Small-molecule composition of soleus muscle from aged female floxed-control mice (GC-MS)

Soleus, a slow-twitch oxidative skeletal muscle, was collected from female floxed-control mice aged about 13 to 14 months after a 6-hour fast. It was profiled by targeted GC-MS of trimethylsilyl derivatives. These mice are the controls in a study of how deleting estrogen receptor alpha in heart muscle cells affects other tissues.

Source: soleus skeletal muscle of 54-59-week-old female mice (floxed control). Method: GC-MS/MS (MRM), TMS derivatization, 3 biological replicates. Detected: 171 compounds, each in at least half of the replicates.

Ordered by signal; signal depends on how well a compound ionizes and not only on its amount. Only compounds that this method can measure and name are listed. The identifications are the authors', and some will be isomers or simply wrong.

- Creatinine
- Serine
- Proline
- Valine
- Lactic acid
- myo-Inositol
- Glycine
- Palmitic acid
- Urea
- Nicotinamide
- Alanine
- Leucine
- N-Formylmethionine
- N-Acetylalanine
- Mannose
- Isoleucine
- Glutamic acid
- Glutamine
- Threonine
- Pyroglutamic acid
- Glycerol
- Ethanolamine
- Glycerol 3-phosphate
- Succinic acid
- Stearic acid
- Fumaric acid
- Oleic acid
- Lysine
- 3-Hydroxybutyric acid
- Phenylalanine
- N-Acetylgalactosamine
- 4-Hydroxyproline
- Asparagine
- Sarcosine
- Galactose
- Tyrosine
- Aspartic acid
- Inosine
- 3-Aminoglutaric acid
- Ornithine
- Citric acid
- 3-Phosphoglyceric acid
- Hypoxanthine
- Malic acid
- Leucic acid
- Glycolic acid
- Threonic acid
- Glyceric acid
- Cysteine
- N-Acetylglucosamine
- EPA
- Nonanoic acid
- Linoleic acid
- Benzoic acid
- 3-Hydroxyisobutyric acid
- Putrescine
- beta-Alanine
- Palmitoleic acid
- Arachidonic acid
- Elaidic acid
- Glutathione
- Phosphoethanolamine
- Adenine
- Pantothenic acid
- Arginine
- Oxalic acid
- Trehalose
- Cholesterol
- Xanthine
- 2-Aminopimelic acid
- Hypotaurine
- Psicose
- Docosahexaenoic acid
- Sorbose
- GABA
- Lactitol
- Methionine
- Glyceraldehyde
- Spermidine
- Uric acid
- Adenosine
- Hydroxypropionic acid
- Histidine
- Glucose 6-phosphate
- 2-Hydroxybutyric acid
- Maltitol
- Tryptophan
- Caprylic acid
- Xylose
- Uracil
- Mesaconic acid
- Mannose 6-phosphate
- 2-Phosphoglyceric acid
- Acetoacetic acid
- 3-Hydroxyisovaleric acid
- D-2-Aminobutyric acid
- Aminoadipic acid
- Capric acid
- Lauric acid
- 1,5-Anhydrosorbitol
- Arabitol
- MG O-18:0
- N-Acetylaspartic acid
- Heptadecanoic acid
- Itaconic acid
- Histamine
- Isomaltose
- Uridine
- Dihydrouracil
- Tagatose
- Citramalic acid
- Ribitol
- Sucrose
- Xylitol
- Tryptamine
- 2-Hydroxyglutaric acid
- Octopamine
- Dimethylglycine
- Phosphoenolpyruvic acid
- Fructose 1-phosphate
- 2-Hydroxyisobutyric acid
- Glutamic acid gamma-methyl ester
- Pyruvic acid
- Ethylmalonic acid
- Cadaverine
- 5-Methoxytryptamine
- Hydroxyphenyllactic acid
- N-Acetylserine
- 4-Hydroxybenzoic acid
- N-Acetylglutamine
- Glutaric acid
- Fructose 6-phosphate
- 2-Glycerophosphoric acid
- Galacturonic acid
- Nicotinic acid
- Maleic acid
- 1-Hexadecanol
- Threitol
- Fucose
- Erythrulose
- Adipic acid
- Rhamnose
- Thymine
- Gluconic acid
- cis-Aconitic acid
- Homoserine
- Methylsuccinic acid
- Isocitric acid
- Glycyl-glycine
- Azelaic acid
- Phenylacetic acid
- Guanine
- Oxaloacetic acid
- 2-Hydroxy-3-methylbutyric acid
- 5-Aminopentanoic acid
- Acetylglycine
- Homocysteine
- Allantoin
- Phenyllactic acid
- Guanosine
- 4-Hydroxyphenylacetic acid
- Tartaric acid
- Dopamine
- Sedoheptulose 7-phosphate
- 7-Methylguanine
- 3-Hydroxyanthranilic acid
- Methylmalonic acid
- Xanthosine
- Cystathionine
- Kynurenine
- Pimelic acid

Creatinine tops the list, in line with the large creatine pool of skeletal muscle. Lactate and the amino acids serine, proline, valine and glycine also rank high.